Sus scrofa Protein kinase domain-containing protein (CDK11) [A0A5G2QF59]

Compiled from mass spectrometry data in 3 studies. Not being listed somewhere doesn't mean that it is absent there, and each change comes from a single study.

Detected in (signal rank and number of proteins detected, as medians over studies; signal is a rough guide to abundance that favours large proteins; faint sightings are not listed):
* granulosa cells — #770 of 3100 (1 study)
* anterior pituitary cells — #2400 of 6400 (1 study)
* pancreas — #2600 of 6000 (1 study)